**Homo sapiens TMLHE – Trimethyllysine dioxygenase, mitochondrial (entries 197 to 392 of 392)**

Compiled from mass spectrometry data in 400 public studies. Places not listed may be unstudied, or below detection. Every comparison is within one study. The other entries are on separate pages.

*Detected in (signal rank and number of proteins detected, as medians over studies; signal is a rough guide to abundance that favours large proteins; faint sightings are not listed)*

K562 cells — rank 4300 of 7700 (6 studies, 3500 to 5300)
CD4+ T cells — rank 4300 of 7700 (1 study)
GSC456 glioblastoma stem cells — rank 4100 of 7000 (1 study)
A2780 cells — rank 3800 of 6100 (2 studies, 3300 to 4400)
AsPC-1 cells — rank 4100 of 6700 (1 study)
dermal fibroblasts — rank 4100 of 6700 (2 studies, 2700 to 5500)
tumor — rank 3900 of 6200 (1 study)
HEK293T cells — rank 4500 of 7800 (9 studies, middle half 4200 to 4600)
gastric cancer cell lines — rank 4400 of 7500 (1 study)
iPSC-derived dopaminergic neurons — rank 4800 of 8800 (1 study)
memory T cells — rank 3800 of 5500 (1 study)
mesangial cells — rank 4200 of 6800 (1 study)
HEK293 cells — rank 4500 of 7700 (13 studies, middle half 3800 to 5200)
A549 cells (Homo sapiens with Influenza A virus) — rank 4900 of 8800 (2 studies, 4300 to 5500)
Caco-2 cells (Homo sapiens with Severe acute respiratory syndrome coronavirus 2) — rank 4500 of 7400 (1 study)
HAP1 cells — rank 4500 of 7400 (6 studies, 390 to 5200)
HPAC cells — rank 4100 of 6100 (1 study)
vertebra — rank 4000 of 5700 (1 study)
HFFF-TERT fibroblasts (Homo sapiens with Human betaherpesvirus 5) — rank 4700 of 7800 (1 study)
CD34+ hematopoietic stem/progenitor cells — rank 4400 of 7000 (1 study)
pancreatic neuroendocrine neoplasm — rank 4400 of 7000 (1 study)
differentiated neural progenitor cells — rank 4100 of 5900 (1 study)
SW480 cells — rank 4900 of 8200 (4 studies, 3900 to 5800)
SH-SY5Y cells — rank 5000 of 8400 (7 studies, 3300 to 5300)
A549 cells — rank 4900 of 8000 (6 studies, 3400 to 6000)
fibroblasts — rank 4500 of 6800 (1 study)
U-87 MG cells — rank 4900 of 7900 (2 studies, 4800 to 4900)
Ewing sarcoma cells — rank 4700 of 7300 (1 study)
renal proximal tubular epithelial cells — rank 4800 of 7500 (1 study)
cancer cell lines — rank 4600 of 6900 (2 studies, 4100 to 5100)
blood outgrowth endothelial cells — rank 5100 of 8300 (1 study)
lung — rank 5500 of 9800 (2 studies, 4900 to 6100)
IMR-90 cells — rank 4800 of 7500 (1 study)
MIA PaCa-2 cells — rank 4700 of 7000 (3 studies, 3300 to 5200)
RC-K8 cells — rank 5000 of 7800 (1 study)
SK-N-BE(2) cells — rank 4900 of 7600 (1 study)
jejunal enteroids — rank 4600 of 6700 (1 study)
MCF10A cells — rank 4800 of 7200 (5 studies, 3000 to 5900)
placenta barrier model — rank 4800 of 7200 (1 study)
MV4-11 cells — rank 5200 of 8400 (2 studies, 4700 to 5800)
SK-MEL-28 cells — rank 6000 of 11000 (1 study)
SK-MEL-2 cells — rank 5200 of 8000 (1 study)
HaCaT cells — rank 5500 of 9000 (2 studies, 5400 to 5500)
SU.86.86 cells — rank 5200 of 7900 (1 study)
renal proximal tubular epithelial cells (Homo sapiens with BK polyomavirus) — rank 5000 of 7500 (1 study)
HFFF-TERT fibroblasts (Homo sapiens with human cytomegalovirus) — rank 4900 of 7300 (1 study)
HUVEC — rank 5300 of 8500 (3 studies, 3500 to 5500)
TT cells — rank 5300 of 8100 (1 study)
kidney endothelial cells — rank 5500 of 8500 (1 study)
endothelial colony forming cells — rank 5500 of 8300 (1 study)
BLM cells — rank 5300 of 7700 (1 study)
T-REx-293 cells — rank 5700 of 8900 (1 study)
lung endothelial cells — rank 5500 of 8500 (1 study)
KBM-7 cells — rank 5200 of 7500 (1 study)
urothelial cells — rank 5200 of 7500 (1 study)
liver endothelial cells — rank 5600 of 8400 (1 study)
SK-MEL-147 cells — rank 5400 of 8000 (1 study)
MM.1S cells — rank 5600 of 8300 (1 study)
NCI-H929 cells — rank 5700 of 8500 (1 study)
HT-1080 cells — rank 5700 of 8200 (1 study)
NALM-6 cells — rank 5700 of 8100 (1 study)
aortic endothelial cells — rank 6000 of 8600 (1 study)
lymphoma cell lines — rank 6200 of 9100 (1 study)
1321N1 cells — rank 7200 of 11000 (1 study)
HCT116 cells — rank 7400 of 11000 (1 study)

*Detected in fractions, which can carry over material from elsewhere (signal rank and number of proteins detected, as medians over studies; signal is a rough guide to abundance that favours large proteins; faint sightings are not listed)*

SH-SY5Y cells, mitochondria — rank 820 of 3000 (1 study)
HEK293 cells, mitochondria — rank 1000 of 4300 (2 studies, 360 to 1700)
angular gyrus, sarkosyl-insoluble fraction — rank 1800 of 7500 (1 study)
cerebral cortex, synaptoneurosomes — rank 1500 of 5400 (1 study)

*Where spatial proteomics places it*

mitochondrion — Flp-In 293 cells, MRC-5 cells, fibroblasts, U2OS cells, liver, HEK293 cells, SGBS adipocytes, iNeurons, iPSC-CMs

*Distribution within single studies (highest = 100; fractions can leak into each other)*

HCC1569 cells 100, MCF7 cells 96, BT-549 cells 92, HCC70 cells 60, down to SK-BR-3 cells 21
MDA-MB-157 cells 100, HCC1419 cells 63, MCF7 cells 50, SUM149PT cells 50, down to T47D cells 22
SUM185PE cells 100, MDA-MB-453 cells 94, HCC2157 cells 74, MDA-MB-468 cells 69, down to MDA-MB-231 cells 48
hepatocytes 100, Kupffer cells 45, hepatic stellate cells 12, liver sinusoidal endothelial cells 2
Kasumi-10 cells 100, MHH-CALL-4 cells 80, COG-LL-355h cells 77, COG-LL-402h cells 71, down to MOLT-13 cells 16
HepG2 cells 100, HuH-1 cells 84, HuH-6 cells 82, SNU-182 cells 80, down to Huh7 cells 22
HepG2 cells 100, HuH-1 cells 84, Huh-6 cells 82, SNU-182 cells 80, down to PH5CH-LTm cells 14
K562 cells 100, MOLM-16 cells 51, NOMO-1 cells 37

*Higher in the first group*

human A431 epidermoid carcinoma cells | gefitinib (48 h) vs untreated, both with control siRNA | 1.4-fold (n=3)
human cerebral organoids derived from stem cells | day 25 vs day 0 of differentiation | 1.5-fold (n=4)
human cerebral organoids derived from stem cells | day 43 vs day 0 of differentiation | 1.5-fold (n=4)
human cerebral organoids derived from stem cells | day 70 vs day 0 of differentiation | 1.5-fold (n=4)
human cerebral organoids derived from stem cells | day 120 vs day 0 of differentiation | 1.5-fold (n=4)
10-week cortical organoids differentiated from human induced pluripotent stem cells vs human induced pluripotent stem cells (UCLiOO017-A-1 line) | cortical organoids (IDMA medium) vs undifferentiated iPSCs | quantified only in IDMA organoid (n=3)
10-week cortical organoids differentiated from human induced pluripotent stem cells vs human induced pluripotent stem cells (UCLiOO017-A-1 line) | cortical organoids (BrainPhys medium) vs undifferentiated iPSCs | quantified only in BrainPhys organoid (n=3)
cultured human cancer cells carrying mutant p53 R273H | p53 and p62 double knockdown vs control shRNA | 1.6-fold (n=2)
human neural stem cells differentiated in culture for 14 days vs human neural stem cells in culture | 14 days of differentiation (PBS) vs undifferentiated | 1.8-fold (n=3)
human neocortex-derived neuroepithelial stem cell cultures | 30 days of differentiation vs undifferentiated stem cells | 2.2-fold (n=3)
human neocortex-derived neuroepithelial stem cell cultures | 60 days of differentiation vs undifferentiated stem cells | 3-fold (n=3)
human neocortex-derived neuroepithelial stem cell cultures | 90 days of differentiation vs undifferentiated stem cells | 2.9-fold (n=3)
human neocortex-derived neuroepithelial stem cell cultures | 120 days of differentiation vs undifferentiated stem cells | 2.3-fold (n=2)
adipocytes differentiated in culture from stromal vascular fraction cells of human subcutaneous adipose tissue | rosiglitazone vs solvent control | 4.4-fold (n=7)
embryoid bodies differentiated from human hi12 iPSCs vs human hi12 induced pluripotent stem cells | embryoid bodies vs iPSCs | 1.5-fold (n=3)
embryoid bodies differentiated from human H9 embryonic stem cells vs human H9 embryonic stem cells | embryoid body differentiation vs undifferentiated stem cells | 1.6-fold (n=3)
human EW-7 Ewing sarcoma cells with doxycycline-inducible EWSR1-FLI1 shRNA | doxycycline-induced EWSR1-FLI1 knockdown vs untreated | 1.8-fold (n=3)
laser-microdissected epithelial cells from human fallopian tube lesions and high-grade serous carcinoma | STIL vs FOXJ1-negative epithelium | 1.9-fold (n=8)
human GSC456 glioblastoma stem cells | YRDC knockdown vs control knockdown, both in high threonine medium | 1.4-fold (n=4)
human HCC827 lung adenocarcinoma cells | gefitinib-resistant HCC827/GR vs parental HCC827 | 1.9-fold (n=3)
human HEK293 cells | AOX expression in COX6B1 knockout vs COX6B1 knockout | 1.6-fold (n=3)
human HEK293T cells | cPDS vs untreated | 1.6-fold (n=5)
NP-40-insoluble fraction of human IMR90 lung fibroblasts | replicative senescent vs proliferative | 1.7-fold (n=4)
NP-40-insoluble fraction of human IMR90 lung fibroblasts | replicative senescent vs proliferative, both ATP-supplemented | 1.5-fold (n=4)
NP-40-soluble fraction of human IMR90 lung fibroblasts | replicative senescent vs proliferative, both ATP-supplemented | 1.5-fold (n=4)
total lysate of human IMR90 lung fibroblasts | replicative senescent vs proliferative | 1.7-fold (n=4)
human hiPSC-derived Ngn2-induced neurons vs human hiPSCs | Ngn2-induced neurons (18 days) vs hiPSCs | 21-fold (n=2)
H9 human embryonic stem cells differentiating into induced neurons by NGN2 induction | day 2 vs day 0 of neuronal differentiation | 1.3-fold (n=2)
H9 human embryonic stem cells differentiating into induced neurons by NGN2 induction | day 4 vs day 0 of neuronal differentiation | 1.9-fold (n=2)
H9 human embryonic stem cells differentiating into induced neurons by NGN2 induction | day 6 vs day 0 of neuronal differentiation | 2.6-fold (n=2)
H9 human embryonic stem cells differentiating into induced neurons by NGN2 induction | day 8 vs day 0 of neuronal differentiation | 3-fold (n=2); this study has 2 more such comparisons
human iPSC-derived cells carrying doxycycline-inducible NGN2, cultured feeder-free | day 7 of neuronal induction vs undifferentiated iPSCs | 3.4-fold (n=3)
human iPSC-derived cells carrying doxycycline-inducible NGN2, cultured feeder-free | day 14 of neuronal induction vs undifferentiated iPSCs | 3.9-fold (n=3)
human iPSC-derived cardiomyocytes | day 60 vs day 5 of maturation, wild type | 13-fold (n=3)
human iPSC-derived cardiomyocytes | day 60 vs day 5 of maturation, cTnC D65A mutant | 4.9-fold (n=3)
human induced pluripotent stem cells differentiated into keratinocytes in culture | day 17 of differentiation vs day 0 | 2.8-fold (n=5)
human KOLF2.1J iPSCs differentiated into neurons in culture | day 3 of neuronal differentiation vs undifferentiated iPSCs | 2.6-fold (n=5)
human KOLF2.1J iPSCs differentiated into neurons in culture | day 7 of neuronal differentiation vs undifferentiated iPSCs | 6.2-fold (n=5)
human KOLF2.1J iPSCs differentiated into neurons in culture | day 10 of neuronal differentiation vs undifferentiated iPSCs | 5.6-fold (n=5)
human KOLF2.1J iPSCs differentiated into neurons in culture | day 14 of neuronal differentiation vs undifferentiated iPSCs | 4.6-fold (n=5); this study has 2 more such comparisons
human Ff-I01 iPSCs differentiated into hepatocyte-like cells in 2D culture | day 11 of differentiation vs day 0 iPSCs | 1.4-fold (n=3)
human Ff-I01 iPSCs differentiated into hepatocyte-like cells in 2D culture | day 13 of differentiation vs day 0 iPSCs | 2.4-fold (n=3)
human Ff-I01 iPSCs differentiated into hepatocyte-like cells in 2D culture | day 17 of differentiation vs day 0 iPSCs | 4.8-fold (n=2)
human Ff-I01 iPSCs differentiated into hepatocyte-like cells in 2D culture | day 21 of differentiation vs day 0 iPSCs | 3-fold (n=3)
left ventricular myocardium of human hearts | HFrEF with right ventricular dysfunction vs non-failing donor hearts | 1.6-fold (n=10)
human MCF-7 breast cancer cells FACS-sorted from 3D spheroids | co-culture with neural progenitor cells vs spheroids alone | 2-fold (n=4)
human MCF7 breast cancer cells | long-term estrogen-deprived (LTED) vs parental, both serum-starved and unstimulated | 3.4-fold (n=3)
human MCF7 breast cancer cells | tamoxifen-resistant (TAMR) vs parental, both serum-starved and unstimulated | 3.1-fold (n=3)
human MCF7 breast cancer cells | long-term estrogen-deprived (LTED) cells in their own estrogen-free medium vs parental cells in normal medium | 3.3-fold (n=3)
human MCF7 breast cancer cells | tamoxifen-resistant (TAMR) cells with 4-hydroxytamoxifen vs parental cells in normal medium | 3.2-fold (n=3)
human MCF7 breast cancer cells | long-term estrogen deprivation vs parental regular medium | 3.1-fold (n=3)
primary human myotubes differentiated in culture from skeletal muscle myoblasts in serum-free medium | IGF1 supplementation vs none, day 8 of differentiation | 3.2-fold (n=4)
primary human myotubes differentiated in culture from skeletal muscle myoblasts in serum-free medium | day 10 vs day 1 of differentiation, with IGF1 | quantified only in +IGF1 day 10 (n=4)
human PANC-1 pancreatic cancer cells | RMC-7977 (168 h) vs DMSO | 2.2-fold (n=3)
pancreatic cells differentiated in vitro from human embryonic stem cell line HUES8 | day 59 duct-like organoids vs day 13 pancreatic progenitors | 1.9-fold (n=3)
human PaTu-8902 pancreatic cancer cells | 500 nM brequinar (7 days) vs DMSO | 1.3-fold (n=3)
human RC-K8 lymphoma cell clones | ZNF217 knockout vs wild type | 1.6-fold (n=4)
human ReNcell neural stem cells differentiated into neurons | day 3 vs day 0 of neuronal induction, 2D culture | 1.9-fold (n=2)
human ReNcell neural stem cells differentiated into neurons | day 8 vs day 0 of neuronal induction, 2D culture | 2.3-fold (n=2)
human ReNcell neural stem cells differentiated into neurons | day 18 vs day 0 of neuronal induction, 2D culture | 2.2-fold (n=2)
human ReNcell neural stem cells differentiated into neurons | day 3 vs day 0 of neuronal induction, 3D culture | 2.2-fold (n=2); this study has 2 more such comparisons
right ventricular myocardium of human hearts | HFrEF with right ventricular dysfunction vs non-failing donor hearts | 1.5-fold (n=10)
human SH-SY5Y neuroblastoma cells | differentiated vs undifferentiated, wild type | 2.4-fold (n=3)
human SH-SY5Y neuroblastoma cells | FT671 vs DMSO, undifferentiated | 1.9-fold (n=3)
human SH-SY5Y neuroblastoma cells | retinoic acid in 10% FBS for 6 days vs undifferentiated | 1.8-fold (n=3)
human SH-SY5Y neuroblastoma cells | differentiation for 10 days vs undifferentiated, wild type | 3.4-fold (n=3)
human SW1222 colorectal cancer cells | hypoxia vs normoxia, both at pH 7.4 | 1.6-fold (n=3)
human SW1222 colorectal cancer cells | hypoxia vs normoxia, both at pH 6.4 | 1.7-fold (n=3)
intact dorsal forebrain-enriched telencephalic organoids grown from human H9 embryonic stem cells | day 60 vs day 40 | 1.4-fold (n=3)
PMA-differentiated human THP-1 macrophages | MVA infection (12 h) vs mock-infected (12 h) | 1.5-fold (n=2)
PMA-differentiated human THP-1 macrophages | MVA infection with cytosine arabinoside (12 h) vs mock-infected (12 h) | 1.5-fold (n=2)
PMA-differentiated human THP-1 macrophages vs human THP-1 cells | PMA-differentiated M0 macrophages vs undifferentiated THP-1 monocytes | 2.7-fold (n=3)
human naive pluripotent stem cells differentiated in 2D culture toward trophectoderm | 2% DMSO vs N2B27 medium without DMSO | 1.6-fold

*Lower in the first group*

primary B cells isolated from human peripheral blood and cultured | EBV infection (2 days) vs uninfected | 2.5-fold (n=3)
primary B cells isolated from human peripheral blood and cultured | EBV infection (4 days) vs uninfected | 7.4-fold (n=3)
primary B cells isolated from human peripheral blood and cultured | EBV infection (7 days) vs uninfected | 4.9-fold (n=3)
primary B cells isolated from human peripheral blood and cultured | EBV infection (14 days) vs uninfected | 3.5-fold (n=3)
primary B cells isolated from human peripheral blood and cultured | EBV infection (28 days) vs uninfected | 3.1-fold (n=3)
surgically resected breast tissue from patients with triple-negative breast cancer | triple-negative breast tumor vs matched adjacent non-tumor tissue | 1.6-fold (n=9)
engineered cardiac microtissues from human embryonic stem cell-derived cardiomyocytes and fibroblasts | hESC-macrophage engraftment vs no macrophages, day 3 | 1.8-fold (n=7)
primary chronic lymphocytic leukemia B cells from peripheral blood of patients, cultured ex vivo | 48 h after BCR stimulation vs before stimulation | 2-fold (n=6)
primary chronic lymphocytic leukemia B cells from peripheral blood of patients, cultured ex vivo | 96 h after BCR stimulation vs before stimulation | 4.2-fold (n=6)
human cultured cells | cysteine vs untreated | 1.5-fold (n=3)
patient-derived GNS166 glioma stem cells cultured as adherent neural stem cell cultures | 5 µM FRB56 vs untreated | 1.7-fold (n=4)
human HCT-116 colon cancer cells | CB039 (24 h) vs DMSO | 2.1-fold (n=4)
human HCT-116 colon cancer cells | CB093 (24 h) vs DMSO | 1.6-fold (n=4)
human HEK cells with inducible His-tagged SPG7 | doxycycline-induced SPG7 E409Q vs uninduced (DMSO) | 1.8-fold (n=5)
human HEK293T cells | NDUFA8 knockout vs wild type | 1.8-fold (n=3)
human HEK293T cells | NDUFAF1 knockout vs wild type | 1.5-fold (n=3)
human HepG2 cells | PRMT6 knockout vs none, both in JMJD5 knockout cells | 1.5-fold (n=3)
laser-microdissected inner epidermis (excluding stratum corneum) of human skin biopsies | lesional psoriasis skin vs healthy control skin | 1.9-fold (n=8)
human Ff-I01 iPSCs differentiated into hepatocyte-like cells in 2D culture | day 4 of differentiation vs day 0 iPSCs | 1.6-fold (n=2)
human K029A melanoma cells | chronic BRAF-inhibitor resistant vs parental, both DMSO-treated | 1.7-fold (n=3)
human K029A melanoma cells | pitavastatin plus GGPP vs pitavastatin alone, in BRAF-inhibitor resistant cells | 1.3-fold (n=3)
human K562 chronic myeloid leukemia cells and their imatinib-resistant derivative ImR | imatinib-resistant ImR vs parental K562, both drug-free | 1.5-fold (n=4)
human KM-12 colorectal cancer cells | 100 nM CG-428 (2 h) vs DMSO | 1.9-fold (n=3)
human LNCaP prostate cancer cells vs human RWPE-1 benign prostate epithelial cells | LNCaP prostate cancer cells vs benign RWPE-1 cells, both in MEM | quantified only in RWPE-1 MEM (n=3)
human NCI-H929 multiple myeloma cells | KANSL2 overexpression vs empty-vector control | 1.3-fold (n=4)
human pancreatic ductal adenocarcinoma cells | sotorasib plus JWJ-01-306 vs sotorasib alone (5 days) | 1.8-fold (n=3)
human PC3 prostate cancer cells vs human RWPE-1 benign prostate epithelial cells | PC3 prostate cancer cells vs benign RWPE-1 cells, both in MEM | quantified only in RWPE-1 MEM (n=3)
human PSN1 pancreatic cancer cells | JNJ-64619178 plus indisulam (96 h) vs DMSO | 1.5-fold (n=8)
human induced pluripotent stem cell-derived retinal pigment epithelium monolayers | 48 h after enzymatic dissociation vs undissociated monolayer | 1.7-fold (n=3)

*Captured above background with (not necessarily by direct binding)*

anti-FLAG pull-downs from human BT-12 atypical teratoid rhabdoid tumor cells | 3xFLAG-AMBRA1 pull-down vs 3xFLAG alone | quantified only in BT12 AMBRA1 (n=5)
streptavidin pull-downs of biotin-labelled proteins from human HEK293 cells expressing mitochondrial matrix-targeted APEX2 | MTS-APEX2 labelling pull-down vs negative control | quantified only in MTS-APEX2 (n=3)
antibody-guided proximity-labeling pull-downs from human HEK293T cells | anti-SSBP1 antibody vs control IgG | 7.6-fold (n=3)
antibody-guided proximity-labeling pull-downs from human HEK293T cells | anti-TOMM20 antibody vs control IgG | 7.4-fold (n=3)

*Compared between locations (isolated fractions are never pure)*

extracellular vesicles isolated by density gradient from postmortem brain tissue of individuals with Alzheimer's disease | density fraction 4 (endo-lysosomal-enriched EVs) vs fraction 1 (plasma membrane-enriched EVs) | 2.1-fold lower (n=8)
extracellular vesicles isolated by density gradient from postmortem brain tissue of individuals with Alzheimer's disease | density fraction 7 (mitochondria-enriched EVs) vs fraction 4 (endo-lysosomal-enriched EVs) | 2-fold higher (n=8)
Homo sapiens CD4+ T cells | membrane/organelle fraction vs cytosol, resting cells | 5.4-fold higher (n=3)
Homo sapiens | fibroblasts vs iPSCs | 1.5-fold higher (n=3)
Homo sapiens | hepatic stellate cells vs hepatocytes | 5.9-fold lower (n=3)
Homo sapiens | HepG2 cells vs PH5CH hepatocytes | 2.8-fold higher (n=3)
Homo sapiens | HT-29 cells vs iPSCs | 1.4-fold higher (n=3)
Homo sapiens | liver sinusoidal endothelial cells vs hepatocytes | 35-fold lower (n=3)
Homo sapiens | RKO cells vs iPSCs | 1.6-fold higher (n=3)
Homo sapiens skeletal muscle | type II vs type I fibers, before training | 1.6-fold lower (n=12)
Homo sapiens skeletal muscle fibers | fast-twitch vs slow-twitch fibers, before training | 1.6-fold lower (n=5)
Homo sapiens | type 2 vs type 1 fibres, before training | 1.6-fold lower (n=5)